# Whole Aedes aegypti larvae exposed to hemin versus water controls

Fourth-instar larvae of the Rockefeller strain spent 24 h either in water containing 10 mM hemin or in plain water, and were then analysed whole. Hemin is the oxidised form of heme. Heme is released when mosquitoes digest blood and can generate reactive oxygen species, so the exposure models heme-driven oxidative stress.

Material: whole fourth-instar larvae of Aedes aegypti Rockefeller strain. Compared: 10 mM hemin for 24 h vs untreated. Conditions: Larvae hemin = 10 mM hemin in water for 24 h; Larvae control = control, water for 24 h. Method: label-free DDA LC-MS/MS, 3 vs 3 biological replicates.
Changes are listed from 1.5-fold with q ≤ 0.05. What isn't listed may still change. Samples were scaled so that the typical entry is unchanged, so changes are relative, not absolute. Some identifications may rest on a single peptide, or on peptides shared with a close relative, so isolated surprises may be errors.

Of 809 proteins tested, 26 were higher and 34 lower in “Larvae hemin” than in “Larvae control”.

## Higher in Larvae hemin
5572075 (Secreted protein) [Q17KD0] | 2.7×, q=0.05

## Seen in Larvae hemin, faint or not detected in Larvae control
110673984 (Sphingosine phosphate lyase) [A0A1S4F3W7] | 3/3 replicates
5577518 (Uncharacterized protein) [A0A1S4F440] | 3/3 replicates
5569540 (Alpha-endosulfine, putative) [A0A1S4FHL2] | 3/3 replicates
5572815 (CBM39 domain-containing protein) [A0A1S4F061] | 3/3 replicates
5564146 (26S proteasome regulatory complex subunit RPN5/PSMD12) [Q1HQM8] | 3/3 replicates
5573964 (V-type proton ATPase subunit) [Q0IEF0] | 3/3 replicates
5570994 (Very-long-chain enoyl-CoA reductase) [A0A1S4FKB1] | 3/3 replicates
5568482 (Rab32) [A0A1S4FEX4] | 3/3 replicates
110680783 (Metalloendopeptidase) [Q17LV9] | 3/3 replicates
5579456 (AMP deaminase) [A0A6I8TVF4] | 3/3 replicates
5567419 (Aminoacyl-tRNA hydrolase) [A0A1S4FCF4] | 3/3 replicates
5575338 (leucine-rich repeat neuronal protein 3) [A0A1S4F2H8] | 3/3 replicates
5564039 (Uncharacterized protein) [A0A1S4F6K4] | 3/3 replicates
5570540 (LEM domain-containing protein) [Q17LB2] | 3/3 replicates
5575012 (protein-serine/threonine phosphatase) [Q16PP2] | 3/3 replicates
5572334 (Peptidase S1 domain-containing protein) [A0A6I8TYC2] | 3/3 replicates
5570020 (Complex III subunit 9) [Q17PZ2] | 3/3 replicates
5578986 (ER membrane protein complex subunit 1) [A0A6I8T8F3] | 3/3 replicates
5571303 (N-terminal kinase-like protein) [A0A6I8U407] | 3/3 replicates
5570313 (Eukaryotic translation initiation factor 2A) [A0A1S4FJ71] | 3/3 replicates
5572845 (Hsp90 chaperone protein kinase-targeting subunit) [Q16U07] | 3/3 replicates
5577267 (Uncharacterized protein) [Q16K46] | 3/3 replicates
5568302 (DUF4780 domain-containing protein) [Q174Z3] | 3/3 replicates
5577423 (Uncharacterized protein) [Q17G84] | 3/3 replicates
5572643 (COP9 signalosome complex subunit 4) [Q17K03] | 3/3 replicates

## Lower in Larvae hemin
5571789 (RAB family GTPase) [Q1HQR4] | 8.9×, q=0.05

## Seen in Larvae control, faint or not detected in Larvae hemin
110676045 (40S ribosomal protein S27) [Q1HR58] | 3/3 replicates
5572224 (Trehalase) [A0A6I8TIF7] | 3/3 replicates
5578897 (Aminopeptidase) [A0A6I8U727] | 3/3 replicates
5572759 (Cytochrome B5 (cytb5)) [A0A1S4FP08] | 3/3 replicates
5571520 (Aminopeptidase) [A0A1S4FLB4] | 3/3 replicates
5570979 (Prolylcarboxypeptidase, putative) [A0A1S4FKC0] | 3/3 replicates
5573821 (Cysteine desulfurase, mitochondrial) [A0A6I8TJX1] | 3/3 replicates
5568701 (Uncharacterized protein) [Q173Q3] | 3/3 replicates
5576078 (Actin-related protein 3) [Q16MG7] | 3/3 replicates
5570524 (Proteasome inhibitor PI31 subunit) [Q17LA8] | 3/3 replicates
5571381 (glutathione transferase) [A0A6I8U3X8] | 3/3 replicates
AaeL_AAEL001586 (UDP-glucuronosyltransferase) [Q17KR9] | 3/3 replicates
5576483 (4a-hydroxytetrahydrobiopterin dehydratase) [A0A1S4F318] | 3/3 replicates
5578104 (Regulator of microtubule dynamics protein 1) [Q17FF2] | 3/3 replicates
110673979 (Uncharacterized protein) [Q17MC4] | 3/3 replicates
5571175 (Deoxyribonuclease I, putative) [A0A1S4FKS5] | 3/3 replicates
5574255 (LIM zinc-binding domain-containing protein) [Q16RA3] | 3/3 replicates
5568353 (Glutathione S-transferase (GSTD5)) [A0A1S4EXP8] | 3/3 replicates
5568426 (Delta-1-pyrroline-5-carboxylate synthase) [Q174N2] | 3/3 replicates
5576159 (Prolylcarboxypeptidase, putative) [A0A6I8TEN0] | 3/3 replicates
5566888 (Tetratricopeptide repeat protein, putative) [A0A1S4EWW8] | 3/3 replicates
5572910 (Leucine-rich immune protein (Long)) [A0A1S4FPC2] | 3/3 replicates
5569443 (SMB domain-containing protein) [Q17LU1] | 3/3 replicates
5570826 (Zinc carboxypeptidase) [A0A1S4FK88] | 3/3 replicates
5572799 (Arp2/3 complex 34 kDa subunit) [Q17JV8] | 3/3 replicates
5568308 (N-terminal amino-acid N(alpha)-acetyltransferase NatA) [Q1HQZ2] | 3/3 replicates
5568700 (Uncharacterized protein) [Q173Q4] | 3/3 replicates
5575573 (Ras suppressor protein 1, rsu1) [A0A1S4F2J0] | 3/3 replicates
5570418 (Transgelin) [A0A6I8U3H2] | 3/3 replicates
5579632 (SH3 domain-containing protein) [Q16H73] | 3/3 replicates
5571315 (Uncharacterized protein) [Q16X83] | 3/3 replicates
5578269 (Farnesyl pyrophosphate synthase) [Q17F78] | 3/3 replicates
5577489 (Tubulin alpha chain) [Q16JS3] | 3/3 replicates

Several digestive enzymes were not detected in hemin-exposed larvae: two aminopeptidases, trehalase and a prolylcarboxypeptidase. This could partly reflect reduced feeding or altered gut contents rather than changes in tissue cells, since whole animals were analysed. A glutathione transferase and a UDP-glucuronosyltransferase were also detected only in controls.